Title: Unstimulated phosphoproteome of mouse 3T3-L1 adipocytes treated with dexamethasone (rows 1–260 of 2608)

Differentiated mouse 3T3-L1 adipocytes were treated with the synthetic glucocorticoid dexamethasone to induce insulin resistance. They were compared with untreated control adipocytes without acute insulin stimulation, after serum starvation. Phosphopeptides were enriched before mass spectrometry.

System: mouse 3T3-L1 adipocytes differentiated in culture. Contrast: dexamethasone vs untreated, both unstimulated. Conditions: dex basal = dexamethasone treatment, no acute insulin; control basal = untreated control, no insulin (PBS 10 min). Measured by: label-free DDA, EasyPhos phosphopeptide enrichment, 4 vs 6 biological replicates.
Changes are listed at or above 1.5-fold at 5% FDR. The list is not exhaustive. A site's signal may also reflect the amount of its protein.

Of 15382 phosphorylation sites tested, 1162 were higher and 1446 lower in “dex basal” than in “control basal”.

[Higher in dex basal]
  Hbs1l S152, HBS1-like protein [Q69ZS7]; 170x, 2/2 agree, q=0.001
  Ceacam2 S468, Cell adhesion molecule CEACAM2 [Q925P2]; 29x, 3/3 agree, q=0.006
  Synm S1371, Synemin [Q70IV5]; 18x, 4/4 agree, q=0.0002
  Eva1a S118, Protein eva-1 homolog A [Q91WM6]; 15x, 4/4 agree, q=0.0001
  Pnpla2 S430, Patatin-like phospholipase domain-containing protein 2 [Q8BJ56]; 15x, 4/4 agree, q=5e-05
  Nup214 S1365, Nuclear pore complex protein Nup214 [Q80U93]; 14x, 4/4 agree, q=0.002
  Cebpd S10, CCAAT/enhancer-binding protein delta [Q00322]; 14x, 4/4 agree, q=2e-05
  Ndrg2 S346, Protein NDRG2 [Q9QYG0]; 13x, 3/3 agree, q=0.03
  Oxsr1 S324, Serine/threonine-protein kinase OSR1 [Q6P9R2]; 13x, 2/2 agree, q=0.03
  Synm S599, Synemin [Q70IV5]; 13x, 4/4 agree, q=0.0001
  Map7d2 S699, MAP7 domain-containing protein 2 [A2AG50]; 13x, 4/4 agree, q=0.03
  Slc1a5 S518, Neutral amino acid transporter B(0) [P51912]; 12x, 4/4 agree, q=0.0001
  Eps15 S798, Epidermal growth factor receptor substrate 15 [P42567]; 12x, 4/4 agree, q=2e-05
  Glul S343, Glutamine synthetase [P15105]; 12x, 4/4 agree, q=1e-05
  Dop1a T1240, Protein DOP1A [Q8BL99]; 11x, 2/2 agree, q=0.04
  Arfip1 S39, Arfaptin-1 [G5E8V9]; 11x, 4/4 agree, q=0.0007
  Synm S1044, Synemin [Q70IV5]; 11x, 4/4 agree, q=5e-05
  Lmnb2 S408, Lamin-B2 [P21619]; 11x, 2/2 agree, q=0.007
  Stx16 S41, Syntaxin-16 [Q8BVI5]; 11x, 4/4 agree, q=0.002
  Ndrg2 S353, Protein NDRG2 [Q9QYG0]; 11x, 4/4 agree, q=0.002
  Stim1 S521, Stromal interaction molecule 1 [P70302]; 10x, 4/4 agree, q=0.0004
  Prdx6 T93, Peroxiredoxin-6 [O08709]; 10x, 4/4 agree, q=0.0003
  Cebpb T179, CCAAT/enhancer-binding protein beta [P28033]; 10x, 2/2 agree, q=0.007
  Atl2 S24, Atlastin-2 [Q6PA06]; 10x, 4/4 agree, q=0.01
  Zbtb16 S307, Zinc finger and BTB domain containing 16 [Q3UQ17]; 10x, 4/4 agree, q=9e-06
  Tbc1d5 S546, TBC1 domain family member 5 [Q80XQ2]; 9.9x, 4/4 agree, q=0.0002
  Sec22b S168, Vesicle-trafficking protein SEC22b [O08547]; 9.8x, 3/3 agree, q=0.006
  Synm S1075, Synemin [Q70IV5]; 9.6x, 4/4 agree, q=0.0001
  Eef2 T57 and/or T59, Elongation factor 2 [P58252]; 9.6x, 4/4 agree, q=3e-05
  Snta1 S194, Alpha-1-syntrophin [Q61234]; 9.5x, 4/4 agree, q=0.005
  Synm S1087, Synemin [Q70IV5]; 9.3x, 4/4 agree, q=0.0001
  Stim1 T504, Stromal interaction molecule 1 [P70302]; 9.3x, 4/4 agree, q=0.002
  Stim1 T517, Stromal interaction molecule 1 [P70302]; 9.3x, 3/3 agree, q=0.05
  Synm S655, Synemin [Q70IV5]; 8.9x, 4/4 agree, q=0.003
  Tbc1d4 T759, TBC1 domain family member 4 [Q8BYJ6]; 8.9x, 3/3 agree, q=0.02
  Tbc1d4 S761, TBC1 domain family member 4 [Q8BYJ6]; 8.7x, 4/4 agree, q=0.0008
  Lmna S395, Prelamin-A/C [P48678]; 8.6x, 4/4 agree, q=0.002
  Stim1 S519, Stromal interaction molecule 1 [P70302]; 8.2x, 4/4 agree, q=0.0007
  Itsn1 S623, Intersectin-1 [Q9Z0R4]; 8.2x, 4/4 agree, q=0.001
  Golga3 T278, Golgin subfamily A member 3 [P55937]; 8.1x, 4/4 agree, q=0.03
  Lmna S398, Prelamin-A/C [P48678]; 8x, 4/4 agree, q=0.001
  Zfp36 S85, mRNA decay activator protein ZFP36 [P22893]; 7.9x, 3/3 agree, q=0.05
  Brd9 S45, Bromodomain-containing protein 9 [Q3UQU0]; 7.9x, 4/4 agree, q=0.02
  Hspb1 S86, Heat shock protein beta-1 [P14602]; 7.9x, 4/4 agree, q=0.0001
  Vps35 S203, Vacuolar protein sorting-associated protein 35 [Q9EQH3]; 7.6x, 2/2 agree, q=0.0009
  Errfi1 S251, ERBB receptor feedback inhibitor 1 [Q99JZ7]; 7.2x, 4/4 agree, q=0.0002
  F11r T286, Junctional adhesion molecule A [O88792]; 7.1x, 3/3 agree, q=0.03
  Plec S1454, Plectin [Q9QXS1]; 7.1x, 3/3 agree, q=0.04
  Mcmbp S298, Mini-chromosome maintenance complex-binding protein [Q8R3C0]; 7.1x, 4/4 agree, q=0.0002
  Sh3pxd2a S419, SH3 and PX domain-containing protein 2A [O89032]; 7x, 4/4 agree, q=0.001
  Ndrg2 S350, Protein NDRG2 [Q9QYG0]; 7x, 4/4 agree, q=0.0009
  Abi1 S222, Abl interactor 1 [Q8CBW3]; 7x, 3/3 agree, q=0.02
  Acad9 S478, Complex I assembly factor ACAD9, mitochondrial [Q8JZN5]; 6.8x, 4/4 agree, q=3e-05
  Golga3 S279, Golgin subfamily A member 3 [P55937]; 6.7x, 4/4 agree, q=0.001
  Micall1 T132, MICAL-like protein 1 [Q8BGT6]; 6.7x, 2/2 agree, q=0.006
  Gprin3 S359, G protein-regulated inducer of neurite outgrowth 3 [Q8BWS5]; 6.7x, 4/4 agree, q=0.03
  Tns1 S930, Tensin-1 [E9Q0S6]; 6.7x, 4/4 agree, q=0.0004
  Phrf1 S919, PHD and RING finger domain-containing protein 1 [A6H619]; 6.6x, 4/4 agree, q=0.01
  Fdx1 S181, Adrenodoxin, mitochondrial [P46656]; 6.5x, 4/4 agree, q=0.002
  Mtfr1l S38, Mitochondrial fission regulator 1-like [Q9CWE0]; 6.5x, 4/4 agree, q=5e-05
  Bclaf1 Y133, Bcl-2-associated transcription factor 1 [Q8K019]; 6.4x, 3/3 agree, q=0.02
  Irf2bpl S200, Probable E3 ubiquitin-protein ligase IRF2BPL [Q8K3X4]; 6.4x, 2/2 agree, q=0.03
  Arid5b S1002, AT-rich interactive domain-containing protein 5B [Q8BM75]; 6.3x, 4/4 agree, q=0.009
  Zbtb16 T282, Zinc finger and BTB domain containing 16 [Q3UQ17]; 6.3x, 4/4 agree, q=4e-05
  Eva1b T72, Protein eva-1 homolog B [Q8K2Y3]; 6.2x, 4/4 agree, q=0.01
  Bckdha S340, 2-oxoisovalerate dehydrogenase subunit alpha, mitochondrial [P50136]; 6.2x, 4/4 agree, q=0.02
  Lmna T394, Prelamin-A/C [P48678]; 6.1x, 4/4 agree, q=0.01
  Dab2 S727, Disabled homolog 2 [P98078]; 6.1x, 4/4 agree, q=0.002
  Stim1 S257, Stromal interaction molecule 1 [P70302]; 6.1x, 4/4 agree, q=0.0001
  Foxc1 S270, Forkhead box protein C1 [Q61572]; 6x, 3/3 agree, q=0.02
  Zfp36 T84, mRNA decay activator protein ZFP36 [P22893]; 6x, 4/4 agree, q=0.01
  Acbd5 S233, Acyl-CoA-binding domain-containing protein 5 [Q5XG73]; 6x, 4/4 agree, q=0.004
  Scara5 S18, Scavenger receptor class A member 5 [Q8K299]; 6x, 4/4 agree, q=0.0002
  Dlc1 S406, Rho GTPase-activating protein 7 [Q9R0Z9]; 5.9x, 4/4 agree, q=5e-05
  Irx2 S187, Iroquois-class homeodomain protein IRX-2 [P81066]; 5.9x, 2/2 agree, q=0.04
  Mtfr1l T41, Mitochondrial fission regulator 1-like [Q9CWE0]; 5.9x, 3/3 agree, q=0.001
  Dnttip2 T252, Deoxynucleotidyltransferase terminal-interacting protein 2 [Q8R2M2]; 5.7x, 3/3 agree, q=0.003
  Eif4b T506, Eukaryotic translation initiation factor 4B [Q8BGD9]; 5.6x, 4/4 agree, q=0.0002
  Errfi1 S460, ERBB receptor feedback inhibitor 1 [Q99JZ7]; 5.5x, 4/4 agree, q=0.004
  Josd1 S15, Josephin-1 [Q9DBJ6]; 5.4x, 4/4 agree, q=0.002
  Armc1 T7, Armadillo repeat-containing protein 1 [Q9D7A8]; 5.4x, 4/4 agree, q=0.001
  Ahnak S2438, AHNAK nucleoprotein [E9Q616]; 5.4x, 4/4 agree, q=0.004
  Btf3l4 S109, Transcription factor BTF3 homolog 4 [Q9CQH7]; 5.4x, 3/3 agree, q=0.002
  Atf7 S116, Cyclic AMP-dependent transcription factor ATF-7 [Q8R0S1]; 5.4x, 2/2 agree, q=0.02
  Glul T352, Glutamine synthetase [P15105]; 5.3x, 2/2 agree, q=0.04
  Ndrg2 S328, Protein NDRG2 [Q9QYG0]; 5.3x, 4/4 agree, q=0.04
  Ubxn7 S266, UBX domain-containing protein 7 [Q6P5G6]; 5.3x, 4/4 agree, q=0.001
  Rragc S381, Ras-related GTP-binding protein C [Q99K70]; 5.2x, 4/4 agree, q=0.0005
  Wdr7 T1162, WD repeat-containing protein 7 [Q920I9]; 5.2x, 2/2 agree, q=0.02
  Abl2 S822, Tyrosine-protein kinase ABL2 [Q4JIM5]; 5.1x, 4/4 agree, q=0.004
  Bckdha Y342, 2-oxoisovalerate dehydrogenase subunit alpha, mitochondrial [P50136]; 5.1x, 4/4 agree, q=0.02
  Dennd4c S987, DENN domain-containing protein 4C [A6H8H2]; 5x, 4/4 agree, q=0.0004
  Znf503 S234, Zinc finger protein 503 [Q7TMA2]; 5x, 3/3 agree, q=0.01
  Lmo7 S1609, LIM domain only 7 [E9PYF4]; 5x, 4/4 agree, q=0.03
  Phldb1 S431, Pleckstrin homology-like domain family B member 1 [Q6PDH0]; 4.9x, 4/4 agree, q=0.002
  Mef2a T480, Myocyte-specific enhancer factor 2A [Q60929]; 4.9x, 4/4 agree, q=0.0009
  Bad S170, Bcl2-associated agonist of cell death [Q61337]; 4.9x, 4/4 agree, q=0.02
  Map7d2 S751, MAP7 domain-containing protein 2 [A2AG50]; 4.9x, 4/4 agree, q=0.03
  Cdc42ep4 S103, Cdc42 effector protein 4 [Q9JM96]; 4.9x, 4/4 agree, q=0.003
  Mtfr1l S100, Mitochondrial fission regulator 1-like [Q9CWE0]; 4.9x, 4/4 agree, q=0.0002
  Ppp1r7 S45 and/or S48, Protein phosphatase 1 regulatory subunit 7 [Q3UM45]; 4.9x, 4/4 agree, q=0.0001
  Fosl2 Y26, Fos-related antigen 2 [P47930]; 4.9x, 4/4 agree, q=0.02
  Abl2 S819, Tyrosine-protein kinase ABL2 [Q4JIM5]; 4.9x, 4/4 agree, q=0.04
  Atp5f1a S53, ATP synthase F(1) complex subunit alpha, mitochondrial [Q03265]; 4.8x, 4/4 agree, q=0.0006
  Sorbs1 S246, Sorbin and SH3 domain-containing protein 1 [Q62417]; 4.8x, 2/2 agree, q=0.008
  Acaca S1215, Acetyl-CoA carboxylase 1 [Q5SWU9]; 4.8x, 4/4 agree, q=0.05
  Trak1 S202, Trafficking kinesin-binding protein 1 [Q6PD31]; 4.8x, 4/4 agree, q=0.001
  Bnip3l S165, BCL2/adenovirus E1B 19 kDa protein-interacting protein 3-like [Q9Z2F7]; 4.8x, 4/4 agree, q=0.0006
  Gripap1 T626, GRIP1-associated protein 1 [Q8VD04]; 4.8x, 2/2 agree, q=0.05
  Synm S1049, Synemin [Q70IV5]; 4.8x, 4/4 agree, q=0.02
  Ubap2l T883, Ubiquitin-associated protein 2-like [Q80X50]; 4.7x, 2/2 agree, q=0.04
  Zbtb16 S256, Zinc finger and BTB domain containing 16 [Q3UQ17]; 4.7x, 4/4 agree, q=9e-05
  Vps26b S304, Vacuolar protein sorting-associated protein 26B [Q8C0E2]; 4.7x, 4/4 agree, q=0.02
  Pdha1 T231, Pyruvate dehydrogenase E1 component subunit alpha, somatic form, mitochondrial [P35486]; 4.7x, 4/4 agree, q=0.008
  Pdap1 S176, 28 kDa heat- and acid-stable phosphoprotein [Q3UHX2]; 4.7x, 4/4 agree, q=0.002
  Golga3 S277, Golgin subfamily A member 3 [P55937]; 4.6x, 4/4 agree, q=0.001
  Cavin1 S173 and/or S177, Caveolae-associated protein 1 [O54724]; 4.6x, 4/4 agree, q=0.0001
  Tagln2 S163, Transgelin-2 [Q9WVA4]; 4.6x, 4/4 agree, q=0.0005
  Mrps26 T44, Small ribosomal subunit protein mS26 [Q80ZS3]; 4.6x, 4/4 agree, q=0.02
  Tsfm S269, Elongation factor Ts, mitochondrial [Q9CZR8]; 4.6x, 4/4 agree, q=0.001
  Sgta S309, Small glutamine-rich tetratricopeptide repeat-containing protein alpha [Q8BJU0]; 4.6x, 2/2 agree, q=0.04
  Pcm1 S380, Pericentriolar material 1 protein [Q9R0L6]; 4.6x, 4/4 agree, q=0.002
  Armc1 S6, Armadillo repeat-containing protein 1 [Q9D7A8]; 4.6x, 4/4 agree, q=0.008
  Synm S780, Synemin [Q70IV5]; 4.6x, 4/4 agree, q=0.0002
  Ndrg2 S338, Protein NDRG2 [Q9QYG0]; 4.5x, 4/4 agree, q=0.002
  Arhgap17 S162, Rho GTPase-activating protein 17 [Q3UIA2]; 4.5x, 2/2 agree, q=0.04
  Irf2bpl S69, Probable E3 ubiquitin-protein ligase IRF2BPL [Q8K3X4]; 4.5x, 4/4 agree, q=5e-05
  Cavin1 S171, Caveolae-associated protein 1 [O54724]; 4.5x, 4/4 agree, q=0.0002
  Mlxipl S23, Carbohydrate-responsive element-binding protein [Q99MZ3]; 4.5x, 3/3 agree, q=0.02
  Irf9 T390, Interferon regulatory factor 9 [Q61179]; 4.4x, 4/4 agree, q=0.007

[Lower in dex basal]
  Adrb3 S383, Beta-3 adrenergic receptor [P25962]; 76x, 4/4 agree, q=9e-06
  Usp5 S787, Ubiquitin carboxyl-terminal hydrolase 5 [P56399]; 37x, 4/4 agree, q=0.04
  Marcks S127, Myristoylated alanine-rich C-kinase substrate [P26645]; 33x, 2/2 agree, q=0.02
  Scaf11 S841, SR-related CTD-associated factor 11 [E9PZM7]; 33x, 2/2 agree, q=0.01
  Rtp4 S179 and/or S181, Receptor-transporting protein 4 [Q9ER80]; 24x, 4/4 agree, q=0.0001
  Tns1 S912, Tensin-1 [E9Q0S6]; 21x, 2/2 agree, q=0.01
  Sparcl1 S170, SPARC-like protein 1 [P70663]; 21x, 3/3 agree, q=0.002
  Mia3 S362, Transport and Golgi organization protein 1 homolog [Q8BI84]; 19x, 2/2 agree, q=9e-05
  Cep170 S378, Centrosomal protein of 170 kDa [Q6A065]; 17x, 2/2 agree, q=0.03
  Mia3 T771, Transport and Golgi organization protein 1 homolog [Q8BI84]; 14x, 2/2 agree, q=0.03
  Abl1 S810, Tyrosine-protein kinase ABL1 [P00520]; 14x, 4/4 agree, q=0.03
  Abl1 S807, Tyrosine-protein kinase ABL1 [P00520]; 13x, 3/3 agree, q=0.02
  Lrpap1 S53, Alpha-2-macroglobulin receptor-associated protein [P55302]; 13x, 4/4 agree, q=0.0009
  Ube4b S86, Ubiquitin conjugation factor E4 B [Q9ES00]; 12x, 3/3 agree, q=0.001
  Trarg1 S41, Trafficking regulator of GLUT4 1 [Q8C838]; 12x, 4/4 agree, q=9e-06
  Gpat3 S432, Glycerol-3-phosphate acyltransferase 3 [Q8C0N2]; 11x, 4/4 agree, q=0.0005
  Ttc28 S2219, Tetratricopeptide repeat protein 28 [Q80XJ3]; 11x, 2/2 agree, q=0.004
  Trim25 S401, E3 ubiquitin/ISG15 ligase TRIM25 [Q61510]; 11x, 2/2 agree, q=0.02
  Ltbp3 S1163, Latent-transforming growth factor beta-binding protein 3 [Q61810]; 11x, 2/2 agree, q=0.002
  Fam241a S38, Uncharacterized protein FAM241A [Q9CZL2]; 11x, 4/4 agree, q=0.0001
  Trim25 S404, E3 ubiquitin/ISG15 ligase TRIM25 [Q61510]; 10x, 2/2 agree, q=0.004
  Mcfd2 S105, Multiple coagulation factor deficiency protein 2 homolog [Q8K5B2]; 10x, 3/3 agree, q=0.004
  Hcar2 T324, Hydroxycarboxylic acid receptor 2 [Q9EP66]; 10x, 4/4 agree, q=0.0009
  Sncg S120, Gamma-synuclein [Q9Z0F7]; 10x, 3/3 agree, q=0.0001
  Pcdh18 T784, Protocadherin 18 [Q8VHR0]; 10x, 4/4 agree, q=0.0003
  Abl1 T812, Tyrosine-protein kinase ABL1 [P00520]; 10x, 4/4 agree, q=0.01
  Lipe S589, Hormone-sensitive lipase [P54310]; 9.7x, 2/2 agree, q=0.03
  Znf467 S344, Zinc finger protein 467 [Q8JZL0]; 9.6x, 2/2 agree, q=0.04
  Lats1 S1110, Serine/threonine-protein kinase LATS1 [Q8BYR2]; 9.5x, 2/2 agree, q=0.02
  Plpp6 S24, Polyisoprenoid diphosphate/phosphate phosphohydrolase PLPP6 [Q9D4F2]; 9x, 2/2 agree, q=0.01
  Mgat2 S34, Alpha-1,6-mannosyl-glycoprotein 2-beta-N-acetylglucosaminyltransferase [Q921V5]; 8.9x, 4/4 agree, q=0.007
  Git1 T431, ARF GTPase-activating protein GIT1 [Q68FF6]; 8.8x, 2/2 agree, q=0.01
  Tmem184b S388, Transmembrane protein 184B [Q8BG09]; 8.6x, 4/4 agree, q=0.002
  Lsp1 S243, Lymphocyte-specific protein 1 [P19973]; 8.6x, 3/3 agree, q=2e-05
  Dock11 S158, Dedicator of cytokinesis protein 11 [A2AF47]; 8.6x, 3/3 agree, q=0.0003
  Irs1 S265, Insulin receptor substrate 1 [P35569]; 8.4x, 2/2 agree, q=0.003
  Spry4 S126, Protein sprouty homolog 4 [Q9WTP2]; 8.4x, 4/4 agree, q=3e-05
  Akt2 S126, RAC-beta serine/threonine-protein kinase [Q60823]; 8.4x, 4/4 agree, q=0.01
  Col1a1 S1236, Collagen alpha-1(I) chain [P11087]; 8.3x, 4/4 agree, q=8e-05
  Pck1 S19, Phosphoenolpyruvate carboxykinase, cytosolic [GTP] [Q9Z2V4]; 8.2x, 4/4 agree, q=3e-05
  Tmem184b S386, Transmembrane protein 184B [Q8BG09]; 8x, 4/4 agree, q=0.002
  Jcad S698, Junctional cadherin 5-associated protein [Q5DTX6]; 8x, 2/2 agree, q=0.03
  Sparcl1 S78, SPARC-like protein 1 [P70663]; 7.8x, 3/3 agree, q=0.01
  Pcdhgc3 S769, Protocadherin gamma-C3 [Q91XX1]; 7.5x, 4/4 agree, q=2e-05
  Tenm4 S199, Teneurin-4 [Q3UHK6]; 7.4x, 2/2 agree, q=0.002
  Arhgap24 T392, Rho GTPase-activating protein 24 [Q8C4V1]; 7.3x, 3/3 agree, q=0.008
  Marcks S122, Myristoylated alanine-rich C-kinase substrate [P26645]; 7.2x, 4/4 agree, q=0.0002
  Cdc42bpa S1659, Serine/threonine-protein kinase MRCK alpha [Q3UU96]; 7.2x, 4/4 agree, q=0.005
  Sp100 T316, Nuclear autoantigen Sp-100 [O35892]; 7.2x, 4/4 agree, q=0.002
  Mia3 S820, Transport and Golgi organization protein 1 homolog [Q8BI84]; 7.2x, 3/3 agree, q=0.002
  Dot1l T1009 and/or S1011, Histone-lysine N-methyltransferase, H3 lysine-79 specific [Q6XZL8]; 6.9x, 4/4 agree, q=0.02
  Spp1 S162, Osteopontin [P10923]; 6.9x, 2/2 agree, q=0.01
  Flii S436, Protein flightless-1 homolog [Q9JJ28]; 6.9x, 3/3 agree, q=0.01
  Marcks T143, Myristoylated alanine-rich C-kinase substrate [P26645]; 6.8x, 4/4 agree, q=4e-05
  Pip4p2 S10, Type 2 phosphatidylinositol 4,5-bisphosphate 4-phosphatase [Q9CZX7]; 6.7x, 3/3 agree, q=0.01
  Marcks S125, Myristoylated alanine-rich C-kinase substrate [P26645]; 6.7x, 4/4 agree, q=0.0001
  Psd3 T1012, PH and SEC7 domain-containing protein 3 [Q2PFD7]; 6.6x, 4/4 agree, q=0.01
  Wdr44 S584, WD repeat-containing protein 44 [Q6NVE8]; 6.6x, 3/3 agree, q=0.004
  Pla2g4a S437, Cytosolic phospholipase A2 [P47713]; 6.6x, 4/4 agree, q=2e-05
  Phldb2 S346, Pleckstrin homology-like domain family B member 2 [Q8K1N2]; 6.6x, 4/4 agree, q=0.0001
  Fam8a1 T35, Family with sequence similarity 8, member A1 [Q3URQ4]; 6.5x, 2/2 agree, q=0.02
  Ptdss2 S16, Phosphatidylserine synthase 2 [Q9Z1X2]; 6.5x, 4/4 agree, q=0.0001
  Hivep2 T812, Transcription factor HIVEP2 [Q3UHF7]; 6.5x, 2/2 agree, q=0.01
  Spag9 S109, C-Jun-amino-terminal kinase-interacting protein 4 [Q58A65]; 6.5x, 2/2 agree, q=0.0002
  Cdc42bpa S1658, Serine/threonine-protein kinase MRCK alpha [Q3UU96]; 6.4x, 4/4 agree, q=0.002
  Spp1 Y166, Osteopontin [P10923]; 6.4x, 3/3 agree, q=0.002
  Sh3d19 S120, SH3 domain-containing protein 19 [Q91X43]; 6.3x, 4/4 agree, q=0.006
  Marcks S138, Myristoylated alanine-rich C-kinase substrate [P26645]; 6.3x, 4/4 agree, q=0.002
  Fhl3 S232, Four and a half LIM domains protein 3 [Q9R059]; 6.3x, 4/4 agree, q=0.0009
  Chd4 S1537, Chromodomain-helicase-DNA-binding protein 4 [Q6PDQ2]; 6.3x, 2/2 agree, q=0.005
  Triobp S47, TRIO and F-actin-binding protein [Q99KW3]; 6.3x, 2/2 agree, q=0.05
  Epb41l1 S544, Band 4.1-like protein 1 [Q9Z2H5]; 6.2x, 2/2 agree, q=0.02
  Cltc Y430, Clathrin heavy chain 1 [Q68FD5]; 6.2x, 4/4 agree, q=0.0001
  Ganc S822, Neutral alpha-glucosidase C [Q8BVW0]; 6.1x, 3/3 agree, q=0.03
  Heatr5a S1704, HEAT repeat-containing protein 5A [Q5PRF0]; 6x, 2/2 agree, q=0.0006
  Trex1 S166, Three-prime repair exonuclease 1 [Q91XB0]; 6x, 2/2 agree, q=0.007
  Hic1 Y329, Hypermethylated in cancer 1 protein [Q9R1Y5]; 6x, 3/3 agree, q=0.0002
  Raf1 S259, RAF proto-oncogene serine/threonine-protein kinase [Q99N57]; 5.9x, 4/4 agree, q=0.006
  Hcar2 S325, Hydroxycarboxylic acid receptor 2 [Q9EP66]; 5.8x, 4/4 agree, q=3e-05
  Gramd1b T584, Protein Aster-B [Q80TI0]; 5.8x, 2/2 agree, q=0.04
  Synpo S258, Synaptopodin [Q8CC35]; 5.8x, 2/2 agree, q=0.001
  Hdac6 T29, Protein deacetylase HDAC6 [Q9Z2V5]; 5.8x, 2/2 agree, q=0.03
  Marcks S46, Myristoylated alanine-rich C-kinase substrate [P26645]; 5.8x, 4/4 agree, q=0.0005
  Zfyve16 T932, Zinc finger FYVE domain-containing protein 16 [Q80U44]; 5.8x, 3/3 agree, q=0.05
  Ano8 S1009, Anoctamin-8 [Q6PB70]; 5.7x, 4/4 agree, q=3e-05
  Hspa12b S25 and/or S29, Heat shock 70 kDa protein 12B [Q9CZJ2]; 5.7x, 4/4 agree, q=0.0001
  Tmem106b S34, Transmembrane protein 106B [Q80X71]; 5.7x, 4/4 agree, q=2e-05
  Spp1 S283, Osteopontin [P10923]; 5.7x, 4/4 agree, q=0.03
  Synpo S227 and/or S230, Synaptopodin [Q8CC35]; 5.6x, 4/4 agree, q=0.0002
  Steap3 S20, Metalloreductase STEAP3 [Q8CI59]; 5.6x, 4/4 agree, q=2e-05
  Stk39 S382, STE20/SPS1-related proline-alanine-rich protein kinase [Q9Z1W9]; 5.5x, 4/4 agree, q=0.0003
  Pdzd2 S2349, PDZ domain-containing protein 2 [E9Q1M1]; 5.5x, 2/2 agree, q=0.003
  Hivep2 S565, Transcription factor HIVEP2 [Q3UHF7]; 5.5x, 4/4 agree, q=0.004
  Phka1 S986, Phosphorylase b kinase regulatory subunit alpha, skeletal muscle isoform [P18826]; 5.5x, 3/3 agree, q=0.009
  Ttyh2 Y509, Protein tweety homolog 2 [Q3TH73]; 5.5x, 4/4 agree, q=0.03
  Pla2g4a S431, Cytosolic phospholipase A2 [P47713]; 5.4x, 4/4 agree, q=0.04
  Pikfyve S1548, 1-phosphatidylinositol 3-phosphate 5-kinase [Q9Z1T6]; 5.4x, 4/4 agree, q=0.0005
  Snx2 S94, Sorting nexin-2 [Q9CWK8]; 5.4x, 2/2 agree, q=0.005
  Arhgef10 S1207, Rho guanine nucleotide exchange factor 10 [Q8C033]; 5.4x, 4/4 agree, q=4e-05
  Spp1 S234, Osteopontin [P10923]; 5.4x, 4/4 agree, q=0.0006
  Cped1 S561, Cadherin-like and PC-esterase domain containing 1 [B2RX70]; 5.4x, 4/4 agree, q=0.0001
  C2cd5 S284, C2 domain-containing protein 5 [Q7TPS5]; 5.4x, 4/4 agree, q=0.03
  Spp1 S231, Osteopontin [P10923]; 5.3x, 4/4 agree, q=0.0006
  Rgl3 S568 and/or S572, Ral guanine nucleotide dissociation stimulator-like 3 [Q3UYI5]; 5.3x, 2/2 agree, q=0.001
  Prickle2 S572, Prickle-like protein 2 [Q80Y24]; 5.3x, 2/2 agree, q=0.001
  Spp1 S228, Osteopontin [P10923]; 5.3x, 4/4 agree, q=0.0006
  Acaca S29, Acetyl-CoA carboxylase 1 [Q5SWU9]; 5.2x, 4/4 agree, q=0.002
  Cald1 T705, Caldesmon 1 [E9QA15]; 5.2x, 3/3 agree, q=0.02
  Irs1 S522, Insulin receptor substrate 1 [P35569]; 5.2x, 4/4 agree, q=0.003
  Brat1 S748, Integrator complex assembly factor BRAT1 [Q8C3R1]; 5.2x, 4/4 agree, q=0.02
  Marcks T79, Myristoylated alanine-rich C-kinase substrate [P26645]; 5.2x, 4/4 agree, q=0.001
  Phldb2 T570, Pleckstrin homology-like domain family B member 2 [Q8K1N2]; 5.2x, 2/2 agree, q=0.003
  Arel1 S337, Apoptosis-resistant E3 ubiquitin protein ligase 1 [Q8CHG5]; 5.2x, 4/4 agree, q=4e-05
  Als2 S1329, Alsin [Q920R0]; 5.1x, 2/2 agree, q=0.004
  Psd3 S1009, PH and SEC7 domain-containing protein 3 [Q2PFD7]; 5.1x, 4/4 agree, q=0.003
  Phldb2 T546, Pleckstrin homology-like domain family B member 2 [Q8K1N2]; 5.1x, 2/2 agree, q=0.001
  Arhgef10 S1210, Rho guanine nucleotide exchange factor 10 [Q8C033]; 5.1x, 3/3 agree, q=0.0001
  Sec62 S117, Translocation protein SEC62 [Q8BU14]; 5.1x, 2/2 agree, q=0.03
  Xrn2 S475, 5'-3' exoribonuclease 2 [Q9DBR1]; 5x, 2/2 agree, q=0.04
  Ncapd2 T1319, Condensin complex subunit 1 [Q8K2Z4]; 5x, 4/4 agree, q=0.004
  Acaca S25, Acetyl-CoA carboxylase 1 [Q5SWU9]; 5x, 4/4 agree, q=0.002
  Slc36a2 T14, Proton-coupled amino acid transporter 2 [Q8BHK3]; 5x, 2/2 agree, q=0.01
  Synpo S218, Synaptopodin [Q8CC35]; 4.9x, 3/3 agree, q=0.02
  Sync S32, Syncoilin [Q9EPM5]; 4.9x, 4/4 agree, q=0.002
  Pcdh1 Y936, Protocadherin 1 [Q8CFX3]; 4.9x, 4/4 agree, q=0.0002
  Slc35f6 S364, Solute carrier family 35 member F6 [Q8VE96]; 4.9x, 3/3 agree, q=0.04
  Irs1 T525, Insulin receptor substrate 1 [P35569]; 4.9x, 3/3 agree, q=0.002
  Marcks S27, Myristoylated alanine-rich C-kinase substrate [P26645]; 4.9x, 4/4 agree, q=0.001
  Fbxo10 S338, F-box only protein 10 [Q7TQF2]; 4.9x, 2/2 agree, q=0.001
  Msh6 T139, DNA mismatch repair protein Msh6 [P54276]; 4.8x, 2/2 agree, q=0.006

Sites on proteins encoded by well-known glucocorticoid-induced genes are higher, including Glul S343, Cebpd S10, Cebpb T179 and Zbtb16 S307. Sites on the lipolysis and cAMP-pathway proteins Adrb3 S383, Lipe S589 and Pde3b S421 are lower, though Pnpla2 S430 on the lipase ATGL is higher. Some changes may reflect altered protein levels rather than phosphorylation.